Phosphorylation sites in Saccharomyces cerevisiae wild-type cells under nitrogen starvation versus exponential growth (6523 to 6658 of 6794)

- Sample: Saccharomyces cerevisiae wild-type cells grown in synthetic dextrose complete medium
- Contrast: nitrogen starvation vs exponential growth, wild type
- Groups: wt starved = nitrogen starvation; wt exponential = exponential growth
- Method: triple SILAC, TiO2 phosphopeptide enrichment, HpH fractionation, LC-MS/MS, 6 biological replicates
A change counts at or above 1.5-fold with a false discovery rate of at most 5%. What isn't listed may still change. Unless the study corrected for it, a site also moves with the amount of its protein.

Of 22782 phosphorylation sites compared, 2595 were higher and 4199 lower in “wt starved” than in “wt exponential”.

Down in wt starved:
{"Gene": "TCB3", "Residue": "S1371", "Accession": "Q03640", "Protein name": "Tricalbin-3", "Fold": "1.6-fold", "Replicates agreeing": "5/5"}
{"Gene": "ATG26", "Residue": "S28", "Accession": "Q06321", "Protein name": "Sterol 3-beta-glucosyltransferase", "Fold": "1.6-fold", "Replicates agreeing": "2/2"}
{"Gene": "SND1", "Residue": "S515", "Accession": "Q04007", "Protein name": "SRP-independent targeting protein 1", "Fold": "1.6-fold", "Replicates agreeing": "6/6"}
{"Gene": "MIA40", "Residue": "S245", "Accession": "P36046", "Protein name": "Mitochondrial intermembrane space import and assembly protein 40", "Fold": "1.6-fold", "Replicates agreeing": "5/5"}
{"Gene": "UTP11", "Residue": "T147", "Accession": "P34247", "Protein name": "U3 small nucleolar RNA-associated protein 11", "Fold": "1.6-fold", "Replicates agreeing": "6/6"}
{"Gene": "MTC5", "Residue": "S922", "Accession": "Q03897", "Protein name": "Maintenance of telomere capping protein 5", "Fold": "1.6-fold", "Replicates agreeing": "6/6"}
{"Gene": "TY1B-BL", "Residue": "S1093", "Accession": "Q12490", "Protein name": "Transposon Ty1-BL Gag-Pol polyprotein", "Fold": "1.6-fold", "Replicates agreeing": "5/5"}
{"Gene": "ALK1", "Residue": "S374", "Accession": "P43633", "Protein name": "Serine/threonine-protein kinase Haspin homolog ALK1", "Fold": "1.6-fold", "Replicates agreeing": "6/6"}
{"Gene": "EDE1", "Residue": "S248", "Accession": "P34216", "Protein name": "EH domain-containing and endocytosis protein 1", "Fold": "1.6-fold", "Replicates agreeing": "6/6"}
{"Gene": "RAS2", "Residue": "T240", "Accession": "P01120", "Protein name": "Ras-like protein 2", "Fold": "1.6-fold", "Replicates agreeing": "2/2"}
{"Gene": "YOP1", "Residue": "T175 and/or S178", "Accession": "Q12402", "Protein name": "Protein YOP1", "Fold": "1.5-fold", "Replicates agreeing": "2/2"}
{"Gene": "PIN4", "Residue": "S56", "Accession": "P34217", "Protein name": "RNA-binding protein PIN4", "Fold": "1.5-fold", "Replicates agreeing": "6/6"}
{"Gene": "SNT1", "Residue": "T297", "Accession": "P25357", "Protein name": "Probable DNA-binding protein SNT1", "Fold": "1.5-fold", "Replicates agreeing": "4/4"}
{"Gene": "BEM1", "Residue": "S472", "Accession": "P29366", "Protein name": "Bud emergence protein 1", "Fold": "1.5-fold", "Replicates agreeing": "4/4"}
{"Gene": "SHS1", "Residue": "S521", "Accession": "Q07657", "Protein name": "Seventh homolog of septin 1", "Fold": "1.5-fold", "Replicates agreeing": "3/3"}
{"Gene": "RTS1", "Residue": "T244", "Accession": "P38903", "Protein name": "Serine/threonine-protein phosphatase 2A 56 kDa regulatory subunit delta isoform", "Fold": "1.5-fold", "Replicates agreeing": "2/2"}
{"Gene": "SST2", "Residue": "S621", "Accession": "P11972", "Protein name": "Protein SST2", "Fold": "1.5-fold", "Replicates agreeing": "6/6"}
{"Gene": "CIN8", "Residue": "S261", "Accession": "P27895", "Protein name": "Kinesin-like protein CIN8", "Fold": "1.5-fold", "Replicates agreeing": "6/6"}
{"Gene": "VID27", "Residue": "S195", "Accession": "P40157", "Protein name": "Vacuolar import and degradation protein 27", "Fold": "1.5-fold", "Replicates agreeing": "6/6"}
{"Gene": "GIN4", "Residue": "S438", "Accession": "Q12263", "Protein name": "Serine/threonine-protein kinase GIN4", "Fold": "1.5-fold", "Replicates agreeing": "5/6"}
{"Gene": "HRT1", "Residue": "S15", "Accession": "Q08273", "Protein name": "RING-box protein HRT1", "Fold": "1.5-fold", "Replicates agreeing": "4/4"}
{"Gene": "BUD4", "Residue": "S149", "Accession": "P47136", "Protein name": "Bud site selection protein 4", "Fold": "1.5-fold", "Replicates agreeing": "6/6"}
{"Gene": "SKN1", "Residue": "S173", "Accession": "P33336", "Protein name": "Beta-glucan synthesis-associated protein SKN1", "Fold": "1.5-fold", "Replicates agreeing": "2/2"}
{"Gene": "PAB1", "Residue": "S209", "Accession": "P04147", "Protein name": "Polyadenylate-binding protein, cytoplasmic and nuclear", "Fold": "1.5-fold", "Replicates agreeing": "6/6"}
{"Gene": "ROX3", "Residue": "S208", "Accession": "P25046", "Protein name": "Mediator of RNA polymerase II transcription subunit 19", "Fold": "1.5-fold", "Replicates agreeing": "5/5"}
{"Gene": "TPO1", "Residue": "S76", "Accession": "Q07824", "Protein name": "Polyamine transporter 1", "Fold": "1.5-fold", "Replicates agreeing": "5/6"}
{"Gene": "TUS1", "Residue": "T13", "Accession": "Q06412", "Protein name": "Rho1 guanine nucleotide exchange factor TUS1", "Fold": "1.5-fold", "Replicates agreeing": "6/6"}
{"Gene": "IRC8", "Residue": "S690", "Accession": "P47046", "Protein name": "Uncharacterized protein IRC8", "Fold": "1.5-fold", "Replicates agreeing": "6/6"}
{"Gene": "YHR177W", "Residue": "S298", "Accession": "P38867", "Protein name": "Uncharacterized protein YHR177W", "Fold": "1.5-fold", "Replicates agreeing": "2/2"}
{"Gene": "CHO1", "Residue": "S42", "Accession": "P08456", "Protein name": "CDP-diacylglycerol--serine O-phosphatidyltransferase", "Fold": "1.5-fold", "Replicates agreeing": "6/6"}
{"Gene": "ARE2", "Residue": "S175", "Accession": "P53629", "Protein name": "Sterol O-acyltransferase 2", "Fold": "1.5-fold", "Replicates agreeing": "6/6"}
{"Gene": "SWI4", "Residue": "T188", "Accession": "P25302", "Protein name": "Regulatory protein SWI4", "Fold": "1.5-fold", "Replicates agreeing": "2/2"}
{"Gene": "RCN2", "Residue": "S156", "Accession": "Q12044", "Protein name": "Regulator of calcineurin 2", "Fold": "1.5-fold", "Replicates agreeing": "5/6"}
{"Gene": "SHS1", "Residue": "T351", "Accession": "Q07657", "Protein name": "Seventh homolog of septin 1", "Fold": "1.5-fold", "Replicates agreeing": "5/6"}
{"Gene": "RTT102", "Residue": "S14", "Accession": "P53330", "Protein name": "Regulator of Ty1 transposition protein 102", "Fold": "1.5-fold", "Replicates agreeing": "4/4"}
{"Gene": "ERG6", "Residue": "T4", "Accession": "P25087", "Protein name": "Sterol 24-C-methyltransferase ERG6", "Fold": "1.5-fold", "Replicates agreeing": "5/5"}
{"Gene": "FPS1", "Residue": "S185", "Accession": "P23900", "Protein name": "Glycerol uptake/efflux facilitator protein", "Fold": "1.5-fold", "Replicates agreeing": "6/6"}
{"Gene": "GET2", "Residue": "S45", "Accession": "P40056", "Protein name": "Golgi to ER traffic protein 2", "Fold": "1.5-fold", "Replicates agreeing": "6/6"}
{"Gene": "ALK1", "Residue": "S377", "Accession": "P43633", "Protein name": "Serine/threonine-protein kinase Haspin homolog ALK1", "Fold": "1.5-fold", "Replicates agreeing": "6/6"}
{"Gene": "NUG1", "Residue": "T517", "Accession": "P40010", "Protein name": "Nuclear GTP-binding protein NUG1", "Fold": "1.5-fold", "Replicates agreeing": "4/4"}
{"Gene": "PRM5", "Residue": "S279", "Accession": "P40476", "Protein name": "Pheromone-regulated membrane protein 5", "Fold": "1.5-fold", "Replicates agreeing": "6/6"}
{"Gene": "GIN4", "Residue": "S453", "Accession": "Q12263", "Protein name": "Serine/threonine-protein kinase GIN4", "Fold": "1.5-fold", "Replicates agreeing": "6/6"}
{"Gene": "YMR124W", "Residue": "S553", "Accession": "P39523", "Protein name": "Uncharacterized protein YMR124W", "Fold": "1.5-fold", "Replicates agreeing": "5/5"}
{"Gene": "CDC25", "Residue": "S421", "Accession": "P04821", "Protein name": "Cell division control protein 25", "Fold": "1.5-fold", "Replicates agreeing": "4/4"}
{"Gene": "CDC14", "Residue": "S419", "Accession": "Q00684", "Protein name": "Tyrosine-protein phosphatase CDC14", "Fold": "1.5-fold", "Replicates agreeing": "6/6"}
{"Gene": "AGE2", "Residue": "S162", "Accession": "P40529", "Protein name": "ADP-ribosylation factor GTPase-activating protein effector protein 2", "Fold": "1.5-fold", "Replicates agreeing": "6/6"}
{"Gene": "MFB1", "Residue": "S232", "Accession": "Q04922", "Protein name": "Mitochondrial F-box protein MFB1", "Fold": "1.5-fold", "Replicates agreeing": "5/5"}
{"Gene": "SHE3", "Residue": "S343", "Accession": "P38272", "Protein name": "SWI5-dependent HO expression protein 3", "Fold": "1.5-fold", "Replicates agreeing": "6/6"}
{"Gene": "YEF3", "Residue": "S1015", "Accession": "P16521", "Protein name": "Elongation factor 3A", "Fold": "1.5-fold", "Replicates agreeing": "6/6"}
{"Gene": "AVO1", "Residue": "T510", "Accession": "Q08236", "Protein name": "Target of rapamycin complex 2 subunit AVO1", "Fold": "1.5-fold", "Replicates agreeing": "5/5"}
{"Gene": "YNL058C", "Residue": "S303", "Accession": "P53947", "Protein name": "Vacuolar membrane protein YNL058C", "Fold": "1.5-fold", "Replicates agreeing": "5/5"}
{"Gene": "PIB2", "Residue": "T2", "Accession": "P53191", "Protein name": "Glutamine sensor PIB2", "Fold": "1.5-fold", "Replicates agreeing": "5/5"}
{"Gene": "LSB6", "Residue": "S2", "Accession": "P42951", "Protein name": "Phosphatidylinositol 4-kinase LSB6", "Fold": "1.5-fold", "Replicates agreeing": "2/2"}
{"Gene": "CLA4", "Residue": "S288", "Accession": "P48562", "Protein name": "Serine/threonine-protein kinase CLA4", "Fold": "1.5-fold", "Replicates agreeing": "6/6"}
{"Gene": "AKL1", "Residue": "S403", "Accession": "P38080", "Protein name": "Serine/threonine-protein kinase AKL1", "Fold": "1.5-fold", "Replicates agreeing": "6/6"}
{"Gene": "RGC1", "Residue": "T781", "Accession": "Q06108", "Protein name": "Regulator of the glycerol channel 1", "Fold": "1.5-fold", "Replicates agreeing": "3/3"}
{"Gene": "SPT5", "Residue": "S809", "Accession": "P27692", "Protein name": "Transcription elongation factor SPT5", "Fold": "1.5-fold", "Replicates agreeing": "5/5"}
{"Gene": "MBF1", "Residue": "S28", "Accession": "O14467", "Protein name": "Multiprotein-bridging factor 1", "Fold": "1.5-fold", "Replicates agreeing": "6/6"}
{"Gene": "MED1", "Residue": "S404", "Accession": "Q12321", "Protein name": "Mediator of RNA polymerase II transcription subunit 1", "Fold": "1.5-fold", "Replicates agreeing": "6/6"}
{"Gene": "FPK1", "Residue": "S414", "Accession": "P53739", "Protein name": "Flippase kinase 1", "Fold": "1.5-fold", "Replicates agreeing": "6/6"}
{"Gene": "TSC11", "Residue": "S166", "Accession": "P40061", "Protein name": "Target of rapamycin complex 2 subunit TSC11", "Fold": "1.5-fold", "Replicates agreeing": "2/2"}
{"Gene": "ATG29", "Residue": "S188", "Accession": "Q12092", "Protein name": "Autophagy-related protein 29", "Fold": "1.5-fold", "Replicates agreeing": "6/6"}
{"Gene": "NBA1", "Residue": "S217", "Accession": "Q08229", "Protein name": "Protein NBA1", "Fold": "1.5-fold", "Replicates agreeing": "5/5"}
{"Gene": "ILV6", "Residue": "T281", "Accession": "P25605", "Protein name": "Acetolactate synthase small subunit, mitochondrial", "Fold": "1.5-fold", "Replicates agreeing": "6/6"}
{"Gene": "TOS2", "Residue": "S261", "Accession": "P50078", "Protein name": "Protein TOS2", "Fold": "1.5-fold", "Replicates agreeing": "2/2"}
{"Gene": "NUP60", "Residue": "S152", "Accession": "P39705", "Protein name": "Nucleoporin NUP60", "Fold": "1.5-fold", "Replicates agreeing": "6/6"}
{"Gene": "VHS1", "Residue": "S389 and/or S390", "Accession": "Q03785", "Protein name": "Serine/threonine-protein kinase VHS1", "Fold": "1.5-fold", "Replicates agreeing": "2/2"}
{"Gene": "ROG3", "Residue": "S475", "Accession": "P43602", "Protein name": "Protein ROG3", "Fold": "1.5-fold", "Replicates agreeing": "4/4"}
{"Gene": "ATG1", "Residue": "S677", "Accession": "P53104", "Protein name": "Serine/threonine-protein kinase ATG1", "Fold": "1.5-fold", "Replicates agreeing": "6/6"}
{"Gene": "IVY1", "Residue": "S410", "Accession": "Q04934", "Protein name": "Protein IVY1", "Fold": "1.5-fold", "Replicates agreeing": "2/2"}
{"Gene": "NHA1", "Residue": "S830", "Accession": "Q99271", "Protein name": "Na(+)/H(+) antiporter", "Fold": "1.5-fold", "Replicates agreeing": "6/6"}
{"Gene": "BUD6", "Residue": "T332", "Accession": "P41697", "Protein name": "Bud site selection protein 6", "Fold": "1.5-fold", "Replicates agreeing": "6/6"}
{"Gene": "SNT1", "Residue": "S446", "Accession": "P25357", "Protein name": "Probable DNA-binding protein SNT1", "Fold": "1.5-fold", "Replicates agreeing": "3/3"}
{"Gene": "RIF1", "Residue": "S1734", "Accession": "P29539", "Protein name": "Telomere length regulator protein RIF1", "Fold": "1.5-fold", "Replicates agreeing": "4/5"}
{"Gene": "PFA3", "Residue": "T318 and/or S322", "Accession": "P42836", "Protein name": "Palmitoyltransferase PFA3", "Fold": "1.5-fold", "Replicates agreeing": "2/2"}
{"Gene": "GIN4", "Residue": "S782", "Accession": "Q12263", "Protein name": "Serine/threonine-protein kinase GIN4", "Fold": "1.5-fold", "Replicates agreeing": "3/3"}
{"Gene": "NUP60", "Residue": "S63", "Accession": "P39705", "Protein name": "Nucleoporin NUP60", "Fold": "1.5-fold", "Replicates agreeing": "5/5"}
{"Gene": "BUD14", "Residue": "S360", "Accession": "P27637", "Protein name": "Bud site selection protein 14", "Fold": "1.5-fold", "Replicates agreeing": "6/6"}
{"Gene": "HSL7", "Residue": "S718", "Accession": "P38274", "Protein name": "Protein arginine N-methyltransferase HSL7", "Fold": "1.5-fold", "Replicates agreeing": "6/6"}
{"Gene": "NIS1", "Residue": "T127", "Accession": "P53939", "Protein name": "Protein NIS1", "Fold": "1.5-fold", "Replicates agreeing": "6/6"}
{"Gene": "FAR1", "Residue": "S193", "Accession": "P21268", "Protein name": "Cyclin-dependent kinase inhibitor FAR1", "Fold": "1.5-fold", "Replicates agreeing": "6/6"}
{"Gene": "STU2", "Residue": "S626", "Accession": "P46675", "Protein name": "Protein STU2", "Fold": "1.5-fold", "Replicates agreeing": "2/2"}
{"Gene": "BOI1", "Residue": "S349", "Accession": "P38041", "Protein name": "BEM1-interacting protein 1", "Fold": "1.5-fold", "Replicates agreeing": "4/4"}
{"Gene": "DAD1", "Residue": "S89", "Accession": "Q12248", "Protein name": "DASH complex subunit DAD1", "Fold": "1.5-fold", "Replicates agreeing": "6/6"}
{"Gene": "PFK2", "Residue": "S187", "Accession": "P16862", "Protein name": "ATP-dependent 6-phosphofructokinase subunit beta", "Fold": "1.5-fold", "Replicates agreeing": "5/5"}
{"Gene": "SNF2", "Residue": "S1340", "Accession": "P22082", "Protein name": "Transcription regulatory protein SNF2", "Fold": "1.5-fold", "Replicates agreeing": "4/4"}
{"Gene": "TAF12", "Residue": "S325", "Accession": "Q03761", "Protein name": "SAGA complex/transcription factor TFIID complex subunit TAF12", "Fold": "1.5-fold", "Replicates agreeing": "5/5"}
{"Gene": "YOR019W", "Residue": "S478", "Accession": "Q99248", "Protein name": "Uncharacterized protein YOR019W", "Fold": "1.5-fold", "Replicates agreeing": "2/2"}
{"Gene": "SWI5", "Residue": "S225", "Accession": "P08153", "Protein name": "Transcriptional factor SWI5", "Fold": "1.5-fold", "Replicates agreeing": "6/6"}
{"Gene": "KIN2", "Residue": "T1031", "Accession": "P13186", "Protein name": "Serine/threonine-protein kinase KIN2", "Fold": "1.5-fold", "Replicates agreeing": "6/6"}
{"Gene": "CDC5", "Residue": "S73", "Accession": "P32562", "Protein name": "Cell cycle serine/threonine-protein kinase CDC5/MSD2", "Fold": "1.5-fold", "Replicates agreeing": "6/6"}
{"Gene": "SAS2", "Residue": "S6", "Accession": "P40963", "Protein name": "Histone acetyltransferase SAS2", "Fold": "1.5-fold", "Replicates agreeing": "6/6"}
{"Gene": "ATG13", "Residue": "S461", "Accession": "Q06628", "Protein name": "Autophagy-related protein 13", "Fold": "1.5-fold", "Replicates agreeing": "6/6"}
{"Gene": "TOF2", "Residue": "T662", "Accession": "Q02208", "Protein name": "Topoisomerase 1-associated factor 2", "Fold": "1.5-fold", "Replicates agreeing": "6/6"}
{"Gene": "RFM1", "Residue": "S82", "Accession": "Q12192", "Protein name": "Repression factor of MSEs protein 1", "Fold": "1.5-fold", "Replicates agreeing": "5/5"}
{"Gene": "STE20", "Residue": "S486", "Accession": "Q03497", "Protein name": "Serine/threonine-protein kinase STE20", "Fold": "1.5-fold", "Replicates agreeing": "2/2"}
{"Gene": "BLM10", "Residue": "S29", "Accession": "P43583", "Protein name": "Proteasome activator BLM10", "Fold": "1.5-fold", "Replicates agreeing": "6/6"}
{"Gene": "BCK2", "Residue": "S208", "Accession": "P33306", "Protein name": "Protein BCK2", "Fold": "1.5-fold", "Replicates agreeing": "5/5"}
{"Gene": "SVL3", "Residue": "S676", "Accession": "Q03088", "Protein name": "Styryl dye vacuolar localization protein 3", "Fold": "1.5-fold", "Replicates agreeing": "2/2"}
{"Gene": "MSS4", "Residue": "S207", "Accession": "P38994", "Protein name": "Phosphatidylinositol 4-phosphate 5-kinase MSS4", "Fold": "1.5-fold", "Replicates agreeing": "4/4"}
{"Gene": "ROK1", "Residue": "S43", "Accession": "P45818", "Protein name": "ATP-dependent RNA helicase ROK1", "Fold": "1.5-fold", "Replicates agreeing": "2/2"}
{"Gene": "YRB2", "Residue": "S163", "Accession": "P40517", "Protein name": "Ran-specific GTPase-activating protein 2", "Fold": "1.5-fold", "Replicates agreeing": "2/2"}
{"Gene": "NAB6", "Residue": "S881", "Accession": "Q03735", "Protein name": "RNA-binding protein NAB6", "Fold": "1.5-fold", "Replicates agreeing": "5/5"}
{"Gene": "BCK1", "Residue": "S1061", "Accession": "Q01389", "Protein name": "Serine/threonine-protein kinase BCK1/SLK1/SSP31", "Fold": "1.5-fold", "Replicates agreeing": "6/6"}
{"Gene": "DOT6", "Residue": "S247", "Accession": "P40059", "Protein name": "Transcriptional regulatory protein DOT6", "Fold": "1.5-fold", "Replicates agreeing": "6/6"}
{"Gene": "BNR1", "Residue": "S16", "Accession": "P40450", "Protein name": "BNI1-related protein 1", "Fold": "1.5-fold", "Replicates agreeing": "5/6"}
{"Gene": "PBS2", "Residue": "S71", "Accession": "P08018", "Protein name": "MAP kinase kinase PBS2", "Fold": "1.5-fold", "Replicates agreeing": "6/6"}
{"Gene": "HAP2", "Residue": "S75", "Accession": "P06774", "Protein name": "Transcriptional activator HAP2", "Fold": "1.5-fold", "Replicates agreeing": "5/5"}
{"Gene": "YNL234W", "Residue": "S82", "Accession": "P53857", "Protein name": "Uncharacterized globin-like protein YNL234W", "Fold": "1.5-fold", "Replicates agreeing": "3/3"}
{"Gene": "BUD3", "Residue": "T1337", "Accession": "P25558", "Protein name": "Bud site selection protein 3", "Fold": "1.5-fold", "Replicates agreeing": "3/3"}
{"Gene": "BCK2", "Residue": "S348", "Accession": "P33306", "Protein name": "Protein BCK2", "Fold": "1.5-fold", "Replicates agreeing": "4/4"}
{"Gene": "KCS1", "Residue": "S27", "Accession": "Q12494", "Protein name": "Inositol hexakisphosphate kinase 1", "Fold": "1.5-fold", "Replicates agreeing": "6/6"}
{"Gene": "HSL1", "Residue": "S18", "Accession": "P34244", "Protein name": "Probable serine/threonine-protein kinase HSL1", "Fold": "1.5-fold", "Replicates agreeing": "5/5"}
{"Gene": "CYR1", "Residue": "S117", "Accession": "P08678", "Protein name": "Adenylate cyclase", "Fold": "1.5-fold", "Replicates agreeing": "5/6"}
{"Gene": "BNI1", "Residue": "S1940", "Accession": "P41832", "Protein name": "Protein BNI1", "Fold": "1.5-fold", "Replicates agreeing": "6/6"}
{"Gene": "NUP60", "Residue": "T451", "Accession": "P39705", "Protein name": "Nucleoporin NUP60", "Fold": "1.5-fold", "Replicates agreeing": "6/6"}
{"Gene": "YPR089W", "Residue": "S818", "Accession": "O13585", "Protein name": "Dilute domain-containing protein YPR089W", "Fold": "1.5-fold", "Replicates agreeing": "6/6"}
{"Gene": "BUD27", "Residue": "S328", "Accession": "P43573", "Protein name": "Bud site selection protein 27", "Fold": "1.5-fold", "Replicates agreeing": "4/4"}
{"Gene": "MIL1", "Residue": "S240", "Accession": "P43564", "Protein name": "Probable lipase MIL1", "Fold": "1.5-fold", "Replicates agreeing": "4/4"}
{"Gene": "HSP104", "Residue": "T499", "Accession": "P31539", "Protein name": "Heat shock protein 104", "Fold": "1.5-fold", "Replicates agreeing": "6/6"}
{"Gene": "BOI2", "Residue": "S1012", "Accession": "P39969", "Protein name": "BEM1-interacting protein 2", "Fold": "1.5-fold", "Replicates agreeing": "6/6"}
{"Gene": "BFA1", "Residue": "T371", "Accession": "P47113", "Protein name": "Mitotic check point protein BFA1", "Fold": "1.5-fold", "Replicates agreeing": "2/2"}
{"Gene": "ALR1", "Residue": "S856", "Accession": "Q08269", "Protein name": "Magnesium transporter ALR1", "Fold": "1.5-fold", "Replicates agreeing": "6/6"}
{"Gene": "YEL1", "Residue": "S293", "Accession": "P34225", "Protein name": "Guanine-nucleotide exchange factor YEL1", "Fold": "1.5-fold", "Replicates agreeing": "6/6"}
{"Gene": "APC1", "Residue": "S272", "Accession": "P53886", "Protein name": "Anaphase-promoting complex subunit 1", "Fold": "1.5-fold", "Replicates agreeing": "2/2"}
{"Gene": "MKT1", "Residue": "S358", "Accession": "P40850", "Protein name": "Post-transcriptional regulator MKT1", "Fold": "1.5-fold", "Replicates agreeing": "6/6"}
{"Gene": "RCR2", "Residue": "S194", "Accession": "Q03446", "Protein name": "Protein RCR2", "Fold": "1.5-fold", "Replicates agreeing": "4/4"}
{"Gene": "MNR2", "Residue": "S383", "Accession": "P35724", "Protein name": "Manganese resistance protein MNR2", "Fold": "1.5-fold", "Replicates agreeing": "6/6"}
{"Gene": "KCS1", "Residue": "S4", "Accession": "Q12494", "Protein name": "Inositol hexakisphosphate kinase 1", "Fold": "1.5-fold", "Replicates agreeing": "6/6"}
{"Gene": "TOD6", "Residue": "S317", "Accession": "P34219", "Protein name": "Transcriptional regulatory protein TOD6", "Fold": "1.5-fold", "Replicates agreeing": "5/6"}
{"Gene": "MSG5", "Residue": "S153", "Accession": "P38590", "Protein name": "Tyrosine-protein phosphatase MSG5", "Fold": "1.5-fold", "Replicates agreeing": "2/2"}
{"Gene": "SWI6", "Residue": "S149", "Accession": "P09959", "Protein name": "Regulatory protein SWI6", "Fold": "1.5-fold", "Replicates agreeing": "6/6"}
{"Gene": "MIT1", "Residue": "S236", "Accession": "P40002", "Protein name": "Transcriptional regulator MIT1", "Fold": "1.5-fold", "Replicates agreeing": "6/6"}
{"Gene": "DED1", "Residue": "S58", "Accession": "P06634", "Protein name": "ATP-dependent RNA helicase DED1", "Fold": "1.5-fold", "Replicates agreeing": "3/3"}
{"Gene": "NUP1", "Residue": "S6", "Accession": "P20676", "Protein name": "Nucleoporin NUP1", "Fold": "1.5-fold", "Replicates agreeing": "6/6"}
{"Gene": "MDS3", "Residue": "S786", "Accession": "P53094", "Protein name": "Negative regulator of sporulation MDS3", "Fold": "1.5-fold", "Replicates agreeing": "4/4"}